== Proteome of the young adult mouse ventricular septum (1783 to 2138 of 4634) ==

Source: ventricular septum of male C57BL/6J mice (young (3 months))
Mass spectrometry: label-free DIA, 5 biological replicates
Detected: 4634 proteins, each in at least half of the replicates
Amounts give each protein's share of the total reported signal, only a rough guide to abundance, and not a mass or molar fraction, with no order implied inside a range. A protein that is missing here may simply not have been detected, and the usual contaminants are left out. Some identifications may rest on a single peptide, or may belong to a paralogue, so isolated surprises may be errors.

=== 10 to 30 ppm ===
Aamdc (Mth938 domain-containing protein) [Q8R0P4]
Aars2 (Alanine--tRNA ligase, mitochondrial) [Q14CH7]
Aarsd1 (Alanyl-tRNA editing protein Aarsd1) [Q3THG9]
Abcd1 (ATP-binding cassette sub-family D member 1) [P48410]
Abhd14b (Putative protein-lysine deacylase ABHD14B) [Q8VCR7]
Ace (Angiotensin-converting enzyme) [P09470]
Actr10 (Actin-related protein 10) [Q9QZB7]
Actr3b (Actin-related protein 3B) [Q641P0]
Acy3 (N-acyl-aromatic-L-amino acid amidohydrolase (carboxylate-forming)) [Q91XE4]
Ado (2-aminoethanethiol dioxygenase) [Q6PDY2]
Afdn (Afadin) [Q9QZQ1]
Agpat1 (1-acyl-sn-glycerol-3-phosphate acyltransferase alpha) [O35083]
Agps (Alkyldihydroxyacetonephosphate synthase, peroxisomal) [Q8C0I1]
Agrn (Agrin) [A2ASQ1]
Aldh1l2 (Mitochondrial 10-formyltetrahydrofolate dehydrogenase) [Q8K009]
Alkbh3 (Alpha-ketoglutarate-dependent dioxygenase alkB homolog 3) [Q8K1E6]
Ank3 (Ankyrin-3) [G5E8K5]
Ankrd1 (Ankyrin repeat domain-containing protein 1) [Q9CR42]
Ap1g1 (AP-1 complex subunit gamma-1) [P22892]
Api5 (Apoptosis inhibitor 5) [O35841]
Araf (Serine/threonine-protein kinase A-Raf) [P04627]
Arfgap2 (ADP-ribosylation factor GTPase-activating protein 2) [Q99K28]
Arih1 (E3 ubiquitin-protein ligase ARIH1) [Q9Z1K5]
Armc10 (Armadillo repeat-containing protein 10) [Q9D0L7]
Atp6v0d1 (V-type proton ATPase subunit d 1) [P51863]
Atp6v1b2 (V-type proton ATPase subunit B, brain isoform) [P62814]
Atp6v1c1 (V-type proton ATPase subunit C 1) [Q9Z1G3]
Atp6v1g1 (V-type proton ATPase subunit G 1) [Q9CR51]
Bag6 (Large proline-rich protein BAG6) [Q9Z1R2]
Bola1 (BolA-like protein 1) [Q9D8S9]
Brox (BRO1 domain-containing protein BROX) [Q8K2Q7]
C4b (Complement C4-B) [P01029]
Cacna1c (Voltage-dependent L-type calcium channel subunit alpha-1C) [Q01815]
Camk1 (Calcium/calmodulin-dependent protein kinase type 1) [Q91YS8]
Camk2g (Calcium/calmodulin-dependent protein kinase type II subunit gamma) [Q923T9]
Capn8 (Calpain-8) [Q91VA3]
Cast (Calpastatin) [P51125]
Cd47 (Leukocyte surface antigen CD47) [Q61735]
Cd81 (CD81 antigen) [P35762]
Cd93 (Complement component C1q receptor) [O89103]
Cdc42bpb (Serine/threonine-protein kinase MRCK beta) [Q7TT50]
Cdc5l (Cell division cycle 5-like protein) [Q6A068]
Cds2 (Phosphatidate cytidylyltransferase 2) [Q99L43]
Chmp2a (Charged multivesicular body protein 2a) [Q9DB34]
Chmp2b (Charged multivesicular body protein 2b) [Q8BJF9]
Ckap5 (Cytoskeleton-associated protein 5) [A2AGT5]
Clasp2 (CLIP-associating protein 2) [Q8BRT1]
Clic1 (Chloride intracellular channel protein 1) [Q9Z1Q5]
Cmas (N-acylneuraminate cytidylyltransferase) [Q99KK2]
Cmya5 (Cardiomyopathy-associated protein 5) [Q70KF4]
Cnn1 (Calponin-1) [Q08091]
Cnn2 (Calponin-2) [Q08093]
Col18a1 (Collagen alpha-1(XVIII) chain) [P39061]
Copg2 (Coatomer subunit gamma-2) [Q9QXK3]
Cops4 (COP9 signalosome complex subunit 4) [O88544]
Cpa3 (Mast cell carboxypeptidase A) [P15089]
Cpped1 (Serine/threonine-protein phosphatase CPPED1) [Q8BFS6]
Creld1 (Protein disulfide isomerase Creld1) [Q91XD7]
Crk (Adapter molecule crk) [Q64010]
Cspg4 (Chondroitin sulfate proteoglycan 4) [Q8VHY0]
Ctbp1 (C-terminal-binding protein 1) [O88712]
Cul4a (Cullin-4A) [Q3TCH7]
Cyfip1 (Cytoplasmic FMR1-interacting protein 1) [Q7TMB8]
Daam1 (Disheveled-associated activator of morphogenesis 1) [Q8BPM0]
Dcun1d2 (DCN1-like protein 2) [Q8BZJ7]
Ddo (D-aspartate oxidase) [Q922Z0]
Ddt (D-dopachrome decarboxylase) [O35215]
Dhx15 (ATP-dependent RNA helicase DHX15) [O35286]
Dip2a (Disco-interacting protein 2 homolog A) [Q8BWT5]
Dnajb6 (DnaJ homolog subfamily B member 6) [O54946]
Dsc2 (Desmocollin-2) [P55292]
Dst (Dystonin) [Q91ZU6]
Dync2i1 (Cytoplasmic dynein 2 intermediate chain 1) [Q8C761]
Ears2 (Nondiscriminating glutamyl-tRNA synthetase EARS2, mitochondrial) [Q9CXJ1]
Edf1 (Endothelial differentiation-related factor 1) [Q9JMG1]
Eftud2 (116 kDa U5 small nuclear ribonucleoprotein component) [O08810]
Egln1 (Egl nine homolog 1) [Q91YE3]
Eif1 (Eukaryotic translation initiation factor 1) [P48024]
Eif1ax (Eukaryotic translation initiation factor 1A, X-chromosomal) [Q8BMJ3]
Eif3i (Eukaryotic translation initiation factor 3 subunit I) [Q9QZD9]
Eif5b (Eukaryotic translation initiation factor 5B) [Q05D44]
Elob (Elongin-B) [P62869]
Eml5 (Echinoderm microtubule-associated protein-like 5) [Q8BQM8]
Eno2 (Gamma-enolase) [P17183]
Erc1 (ELKS/Rab6-interacting/CAST family member 1) [Q99MI1]
Ergic1 (Endoplasmic reticulum-Golgi intermediate compartment protein 1) [Q9DC16]
Esam (Endothelial cell-selective adhesion molecule) [Q925F2]
Esyt1 (Extended synaptotagmin-1) [Q3U7R1]
F10 (Coagulation factor X) [O88947]
Faf1 (FAS-associated factor 1) [P54731]
Faf2 (FAS-associated factor 2) [Q3TDN2]
FAM120A (Constitutive coactivator of PPAR-gamma-like protein 1) [Q6A0A9]
Fam234a (Protein FAM234A) [Q8C0Z1]
Fastkd2 (FAST kinase domain-containing protein 2, mitochondrial) [Q922E6]
Fbxo22 (F-box only protein 22) [Q78JE5]
Fbxo6 (F-box only protein 6) [Q9QZN4]
Flad1 (FAD synthase) [Q8R123]
Flii (Protein flightless-1 homolog) [Q9JJ28]
Fn3krp (Ketosamine-3-kinase) [Q8K274]
Ftl1 (Ferritin light chain 1) [P29391]
Gadd45gip1 (Large ribosomal subunit protein mL64) [Q9CR59]
Galt (Galactose-1-phosphate uridylyltransferase) [Q03249]
Gar1 (H/ACA ribonucleoprotein complex subunit 1) [Q9CY66]
Gbp6 (Guanylate-binding protein 6) [A0A0G2JDV3]
Gcn1 (Stalled ribosome sensor GCN1) [E9PVA8]
Ggct (Gamma-glutamylcyclotransferase) [Q9D7X8]
Gnpat (Dihydroxyacetone phosphate acyltransferase) [P98192]
Gphn (Gephyrin) [Q8BUV3]
Gpt2 (Alanine aminotransferase 2) [Q8BGT5]
Gsk3a (Glycogen synthase kinase-3 alpha) [Q2NL51]
Gtf2i (General transcription factor II-I) [Q9ESZ8]
Hcfc1 (Host cell factor 1) [Q61191]
Hectd1 (E3 ubiquitin-protein ligase HECTD1) [Q69ZR2]
Hipk2 (Homeodomain-interacting protein kinase 2) [Q9QZR5]
Hm13 (Signal peptide peptidase) [Q9D8V0]
Hmgb3 (High mobility group protein B3) [O54879]
Hmox2 (Heme oxygenase 2) [O70252]
Hnmt (Histamine N-methyltransferase) [Q91VF2]
Hnrnpdl (Heterogeneous nuclear ribonucleoprotein D-like) [Q9Z130]
Hnrnpul1 (Heterogeneous nuclear ribonucleoprotein U-like protein 1) [Q8VDM6]
Hnrnpul2 (Heterogeneous nuclear ribonucleoprotein U-like protein 2) [Q00PI9]
Homer2 (Homer protein homolog 2) [Q9QWW1]
Hsdl1 (Inactive hydroxysteroid dehydrogenase-like protein 1) [Q8BTX9]
Hspb8 (Heat shock protein beta-8) [Q9JK92]
Igbp1 (Immunoglobulin-binding protein 1) [Q61249]
Inhca (Inhibitor of carbonic anhydrase) [Q9DBD0]
Inmt (Indolethylamine N-methyltransferase) [P40936]
Inppl1 (Phosphatidylinositol 3,4,5-trisphosphate 5-phosphatase 2) [Q6P549]
Iqca1 (Dynein regulatory complex protein 11) [Q9CUL5]
Irf2bpl (Probable E3 ubiquitin-protein ligase IRF2BPL) [Q8K3X4]
Ist1 (IST1 homolog) [Q9CX00]
Itga1 (Integrin alpha-1) [Q3V3R4]
Itih1 (Inter-alpha-trypsin inhibitor heavy chain H1) [Q61702]
Jam2 (Junctional adhesion molecule B) [Q9JI59]
Kank3 (KN motif and ankyrin repeat domain-containing protein 3) [Q9Z1P7]
Kcnj11 (ATP-sensitive inward rectifier potassium channel 11) [Q61743]
Kif13a (Kinesin-like protein KIF13A) [Q9EQW7]
Kif1c (Kinesin-like protein KIF1C) [O35071]
Klc4 (Kinesin light chain 4) [Q9DBS5]
Kpna1 (Importin subunit alpha-5) [Q60960]
Lamp2 (Lysosome-associated membrane glycoprotein 2) [P17047]
Ldhd (Probable D-lactate dehydrogenase, mitochondrial) [Q7TNG8]
Lemd2 (LEM domain-containing protein 2) [Q6DVA0]
Lipt2 (Octanoyl-[acyl-carrier-protein]:protein N-octanoyltransferase LIPT2, mitochondrial) [Q9D009]
Lmf1 (Lipase maturation factor 1) [Q3U3R4]
Lpin1 (Phosphatidate phosphatase LPIN1) [Q91ZP3]
Lrp1 (Prolow-density lipoprotein receptor-related protein 1) [Q91ZX7]
Lrrc2 (Leucine-rich repeat-containing protein 2) [Q8VDB8]
Lrrc39 (Leucine-rich repeat-containing protein 39) [Q8BGI7]
Lsm6 (U6 snRNA-associated Sm-like protein LSm6) [P62313]
Magt1 (Dolichyl-diphosphooligosaccharide--protein glycosyltransferase subunit MAGT1) [Q9CQY5]
Map2k6 (Dual specificity mitogen-activated protein kinase kinase 6) [P70236]
Mcam (Cell surface glycoprotein MUC18) [Q8R2Y2]
Mcpt4 (Mast cell protease 4) [P21812]
Mcrip2 (MAPK regulated corepressor interacting protein 2) [Q9CQB2]
Mecp2 (Methyl-CpG-binding protein 2) [Q9Z2D6]
Metap1 (Methionine aminopeptidase 1) [Q8BP48]
Metap2 (Methionine aminopeptidase 2) [O08663]
Mfap4 (Microfibril-associated glycoprotein 4) [Q9D1H9]
Mff (Mitochondrial fission factor) [Q6PCP5]
Mfge8 (Lactadherin) [P21956]
Miga2 (Mitoguardin 2) [Q8BK03]
Mkrn2 (E3 ubiquitin-protein ligase makorin-2) [Q9ERV1]
Mob2 (MOB kinase activator 2) [Q8VI63]
Mpst (3-mercaptopyruvate sulfurtransferase) [Q99J99]
Mrc1 (Macrophage mannose receptor 1) [Q61830]
Mri1 (Methylthioribose-1-phosphate isomerase) [Q9CQT1]
Mrm1 (rRNA methyltransferase 1, mitochondrial) [Q99J25]
Mrpl27 (Large ribosomal subunit protein bL27m) [Q99N92]
Mrpl32 (Large ribosomal subunit protein bL32m) [Q9DCI9]
Mrpl33 (Large ribosomal subunit protein bL33m) [Q9CQP0]
Mrps10 (Small ribosomal subunit protein uS10m) [Q80ZK0]
Mrps18b (Small ribosomal subunit protein mS40) [Q99N84]
Mrps21 (Small ribosomal subunit protein bS21m) [P58059]
Mrps27 (Small ribosomal subunit protein mS27) [Q8BK72]
Mrps7 (Small ribosomal subunit protein uS7m) [Q80X85]
Mrrf (Ribosome-recycling factor, mitochondrial) [Q9D6S7]
Mtarc2 (Mitochondrial amidoxime reducing component 2) [Q922Q1]
Mtnd5 (NADH-ubiquinone oxidoreductase chain 5) [P03921]
Mydgf (Myeloid-derived growth factor) [Q9CPT4]
Mylk (Myosin light chain kinase, smooth muscle) [Q6PDN3]
Myo1b (Unconventional myosin-Ib) [P46735]
Myo1d (Unconventional myosin-Id) [Q5SYD0]
Naa50 (N-alpha-acetyltransferase 50) [Q6PGB6]
Naga (Alpha-N-acetylgalactosaminidase) [Q9QWR8]
Nagk (N-acetyl-D-glucosamine kinase) [Q9QZ08]
Nap1l4 (Nucleosome assembly protein 1-like 4) [Q78ZA7]
Naprt (Nicotinate phosphoribosyltransferase) [Q8CC86]
Nars2 (Asparaginyl-tRNA synthetase) [Q8BGV0]
Ndufaf5 (Arginine-hydroxylase NDUFAF5, mitochondrial) [A2APY7]
Nek7 (Serine/threonine-protein kinase Nek7) [Q9ES74]
Neurl2 (Neuralized-like protein 2) [Q9D0S4]
Nln (Neurolysin, mitochondrial) [Q91YP2]
Nomo1 (BOS complex subunit NOMO1) [Q6GQT9]
Nop10 (H/ACA ribonucleoprotein complex subunit 3) [Q9CQS2]
Nop58 (Nucleolar protein 58) [Q6DFW4]
Npm1 (Nucleophosmin) [Q61937]
Nrdc (Nardilysin) [Q8BHG1]
Obsl1 (Obscurin-like protein 1) [D3YYU8]
Osbpl9 (Oxysterol-binding protein-related protein 9) [A2A8Z1]
Otud6b (Deubiquitinase OTUD6B) [Q8K2H2]
P01723 (Ig lambda-1 chain V region)
P01864 (Ig gamma-2A chain C region secreted form)
Parp1 (Poly [ADP-ribose] polymerase 1) [P11103]
Pars2 (Probable proline--tRNA ligase, mitochondrial) [Q8CFI5]
Parvb (Beta-parvin) [Q9ES46]
Pck2 (Phosphoenolpyruvate carboxykinase [GTP], mitochondrial) [Q8BH04]
Pcnp (PEST proteolytic signal-containing nuclear protein) [Q6P8I4]
Pdap1 (28 kDa heat- and acid-stable phosphoprotein) [Q3UHX2]
Pde3a (cGMP-inhibited 3',5'-cyclic phosphodiesterase 3A) [Q9Z0X4]
Pde6d (Retinal rod rhodopsin-sensitive cGMP 3',5'-cyclic phosphodiesterase subunit delta) [O55057]
Pdf (Peptide deformylase, mitochondrial) [S4R2K0]
Pdk4 ([Pyruvate dehydrogenase (acetyl-transferring)] kinase isozyme 4, mitochondrial) [O70571]
Pdlim3 (PDZ and LIM domain protein 3) [O70209]
Pdp1 ([Pyruvate dehydrogenase [acetyl-transferring]]-phosphatase 1, mitochondrial) [Q3UV70]
Pecam1 (Platelet endothelial cell adhesion molecule) [Q08481]
Pex11b (Peroxisomal membrane protein 11B) [Q9Z210]
Pex16 (Peroxisomal membrane protein PEX16) [Q91XC9]
Pgam5 (Serine/threonine-protein phosphatase PGAM5, mitochondrial) [Q8BX10]
Pgm3 (Phosphoacetylglucosamine mutase) [Q9CYR6]
Phka1 (Phosphorylase b kinase regulatory subunit alpha, skeletal muscle isoform) [P18826]
Picalm (Phosphatidylinositol-binding clathrin assembly protein) [Q7M6Y3]
Pigs (GPI-anchor transamidase component PIGS) [Q6PD26]
Pin1 (Peptidyl-prolyl cis-trans isomerase NIMA-interacting 1) [Q9QUR7]
Pklr (Pyruvate kinase PKLR) [P53657]
Plaat3 (Phospholipase A and acyltransferase 3) [Q8R3U1]
Plbd1 (Phospholipase B-like 1) [Q8VCI0]
Plekha6 (Pleckstrin homology domain-containing family A member 6) [Q7TQG1]
Plgrkt (Plasminogen receptor (KT)) [Q9D3P8]
Plxnb2 (Plexin-B2) [B2RXS4]
Popdc1 (Popeye domain-containing protein 1) [Q9ES83]
Ppa2 (Inorganic pyrophosphatase 2, mitochondrial) [Q91VM9]
Ppic (Peptidyl-prolyl cis-trans isomerase C) [P30412]
Ppip5k2 (Inositol hexakisphosphate and diphosphoinositol-pentakisphosphate kinase 2) [Q6ZQB6]
Ppox (Protoporphyrinogen oxidase) [P51175]
Ppp2r5a (Serine/threonine-protein phosphatase 2A 56 kDa regulatory subunit alpha isoform) [Q6PD03]
Ppp2r5c (Serine/threonine-protein phosphatase 2A 56 kDa regulatory subunit gamma isoform) [Q60996]
Ppp5c (Serine/threonine-protein phosphatase 5) [Q60676]
Ppp6c (Serine/threonine-protein phosphatase 6 catalytic subunit) [Q9CQR6]
Ppt1 (Palmitoyl-protein thioesterase 1) [O88531]
Prepl (Prolyl endopeptidase-like) [Q8C167]
Prkra (Interferon-inducible double-stranded RNA-dependent protein kinase activator A) [Q9WTX2]
Prpf8 (Pre-mRNA-processing-splicing factor 8) [Q99PV0]
Prpsap2 (Phosphoribosyl pyrophosphate synthase-associated protein 2) [Q8R574]
Prxl2a (Peroxiredoxin-like 2A) [Q9CYH2]
Psmc3 (26S proteasome regulatory subunit 6A) [O88685]
Psmd14 (26S proteasome non-ATPase regulatory subunit 14) [O35593]
Psmd9 (26S proteasome non-ATPase regulatory subunit 9) [Q9CR00]
Psmg1 (Proteasome assembly chaperone 1) [Q9JK23]
Psmg2 (Proteasome assembly chaperone 2) [Q9EST4]
Ptcd3 (Small ribosomal subunit protein mS39) [Q14C51]
Ptpmt1 (Phosphatidylglycerophosphatase and protein-tyrosine phosphatase 1) [Q66GT5]
Pts (6-pyruvoyl tetrahydrobiopterin synthase) [Q9R1Z7]
Pttg1ip (Pituitary tumor-transforming gene 1 protein-interacting protein) [Q8R143]
Pxmp2 (Peroxisomal membrane protein 2) [P42925]
Pym1 (Partner of Y14 and mago) [Q8CHP5]
QNG1 (Queuosine 5'-phosphate N-glycosylase/hydrolase) [G3X8U3]
Rab11fip5 (Rab11 family-interacting protein 5) [Q8R361]
Rab3d (Ras-related protein Rab-3D) [P35276]
Rabac1 (Prenylated Rab acceptor protein 1) [Q9Z0S9]
Rabggtb (Geranylgeranyl transferase type-2 subunit beta) [P53612]
Rasip1 (Ras-interacting protein 1) [Q3U0S6]
Rbm14 (RNA-binding protein 14) [Q8C2Q3]
Rcsd1 (CapZ-interacting protein) [Q3UZA1]
Rheb (GTP-binding protein Rheb) [Q921J2]
Rnf114 (E3 ubiquitin-protein ligase RNF114) [Q9ET26]
Rpl23a (Large ribosomal subunit protein uL23) [P62751]
Rps6ka3 (Ribosomal protein S6 kinase alpha-3) [P18654]
RtcA (RNA 3'-terminal phosphate cyclase) [Q9D7H3]
Rufy1 (RUN and FYVE domain-containing protein 1) [Q8BIJ7]
Sap18 (Histone deacetylase complex subunit SAP18) [O55128]
Saraf (Store-operated calcium entry-associated regulatory factor) [Q8R3Q0]
Sars2 (Serine--tRNA ligase, mitochondrial) [Q9JJL8]
Scamp4 (Secretory carrier-associated membrane protein 4) [Q9JKV5]
Sec13 (Protein SEC13 homolog) [Q9D1M0]
Sec23ip (SEC23-interacting protein) [Q6NZC7]
Sephs2 (Selenide, water dikinase 2) [P97364]
Serf1/Serf2 (Small EDRK-rich factor 1) [O88892]
Serpina3m (Serine protease inhibitor A3M) [Q03734]
Setd3 (Actin-histidine N-methyltransferase) [Q91WC0]
Sf3a2 (Splicing factor 3A subunit 2) [Q62203]
Sf3b1 (Splicing factor 3B subunit 1) [Q99NB9]
Sf3b6 (Splicing factor 3B subunit 6) [P59708]
Sh3glb2 (Endophilin-B2) [Q8R3V5]
Shmt1 (Serine hydroxymethyltransferase, cytosolic) [P50431]
Sirt2 (NAD-dependent protein deacetylase sirtuin-2) [Q8VDQ8]
Sirt3 (NAD-dependent protein deacetylase sirtuin-3) [Q8R104]
Sirt4 (NAD-dependent protein lipoamidase sirtuin-4, mitochondrial) [Q8R216]
Skt (Sickle tail protein) [A2AQ25]
Slc25a10 (Mitochondrial dicarboxylate carrier) [Q9QZD8]
Slc25a15 (Mitochondrial ornithine transporter 1) [Q9WVD5]
Smarca5 (SWI/SNF-related matrix-associated actin-dependent regulator of chromatin subfamily A member 5) [Q91ZW3]
Smpd2 (Sphingomyelin phosphodiesterase 2) [O70572]
Smtn (Smoothelin) [Q921U8]
Smyd2 (N-lysine methyltransferase SMYD2) [Q8R5A0]
Sncg (Gamma-synuclein) [Q9Z0F7]
Snrnp200 (U5 small nuclear ribonucleoprotein 200 kDa helicase) [Q6P4T2]
Snrnp40 (U5 small nuclear ribonucleoprotein 40 kDa protein) [Q6PE01]
Snrnp70 (U1 small nuclear ribonucleoprotein 70 kDa) [Q62376]
Sntb2 (Beta-2-syntrophin) [Q61235]
Snx12 (Sorting nexin-12) [O70493]
Snx27 (Sorting nexin-27) [Q3UHD6]
Snx6 (Sorting nexin-6) [Q6P8X1]
Srrm2 (Serine/arginine repetitive matrix protein 2) [Q8BTI8]
Srrt (Serrate RNA effector molecule homolog) [Q99MR6]
Srsf4 (Serine/arginine-rich splicing factor 4) [Q8VE97]
Ssb (Lupus La protein homolog) [P32067]
Ssr4 (Translocon-associated protein subunit delta) [Q62186]
Stat3 (Signal transducer and activator of transcription 3) [P42227]
Stk38 (Serine/threonine-protein kinase 38) [Q91VJ4]
Strap (Serine-threonine kinase receptor-associated protein) [Q9Z1Z2]
Strn3 (Striatin-3) [Q9ERG2]
Stx8 (Syntaxin-8) [O88983]
Stxbp1 (Syntaxin-binding protein 1) [O08599]
Sugt1 (Protein SGT1 homolog) [Q9CX34]
Tacc2 (Transforming acidic coiled-coil-containing protein 2) [Q9JJG0]
Tapbp (Tapasin) [Q9R233]
Tbcc (Tubulin-specific chaperone C) [Q8VCN9]
Tefm (Transcription elongation factor, mitochondrial) [Q5SSK3]
Them6 (Protein THEM6) [Q80ZW2]
Thnsl2 (Threonine synthase-like 2) [Q80W22]
Thop1 (Thimet oligopeptidase) [Q8C1A5]
Thyn1 (Thymocyte nuclear protein 1) [Q91YJ3]
Tiprl (TIP41-like protein) [Q8BH58]
Tm9sf3 (Transmembrane 9 superfamily member 3) [Q9ET30]
Tmed4 (Transmembrane emp24 domain-containing protein 4) [Q8R1V4]
Tmem141 (Transmembrane protein 141) [A2AJB2]
Tmem35a (Novel acetylcholine receptor chaperone) [Q9D328]
Tmem88 (Transmembrane protein 88) [Q9D0N8]
Tmx4 (Thioredoxin-related transmembrane protein 4) [Q8C0L0]
Tnks1bp1 (182 kDa tankyrase-1-binding protein) [P58871]
Tnpo1 (Transportin-1) [Q8BFY9]
Tns2 (Tensin-2) [Q8CGB6]
Tomm5 (Mitochondrial import receptor subunit TOM5 homolog) [B1AXP6]
Top2b (DNA topoisomerase 2-beta) [Q64511]
Trabd (TraB domain-containing protein) [Q99JY4]
Tspan9 (Tetraspanin-9) [Q8BJU2]
Tstd3 (Thiosulfate sulfurtransferase/rhodanese-like domain-containing protein 3) [Q9D0B5]
Tubb2a (Tubulin beta-2A chain) [Q7TMM9]
Tubg1 (Tubulin gamma-1 chain) [P83887]
Uba2 (SUMO-activating enzyme subunit 2) [Q9Z1F9]
Uba3 (NEDD8-activating enzyme E1 catalytic subunit) [Q8C878]
Ube2k (Ubiquitin-conjugating enzyme E2 K) [P61087]
Ubfd1 (Ubiquitin domain-containing protein UBFD1) [Q78JW9]
Ubl4a (Ubiquitin-like protein 4A) [P21126]
Ubr4 (E3 ubiquitin-protein ligase UBR4) [A2AN08]
Uqcc2 (Ubiquinol-cytochrome c reductase complex assembly factor 2) [Q9CQY6]
Usp28 (Ubiquitin carboxyl-terminal hydrolase 28) [Q5I043]
Vps13c (Intermembrane lipid transfer protein VPS13C) [Q8BX70]
Vti1b (Vesicle transport through interaction with t-SNAREs homolog 1B) [O88384]
Wars2 (Tryptophan--tRNA ligase, mitochondrial) [Q9CYK1]
Wnk1 (Serine/threonine-protein kinase WNK1) [P83741]
Xirp1 (Xin actin-binding repeat-containing protein 1) [O70373]
Xpo7 (Exportin-7) [Q9EPK7]
Zfpl1 (Zinc finger protein-like 1) [Q9DB43]
Znf207 (BUB3-interacting and GLEBS motif-containing protein ZNF207) [Q9JMD0]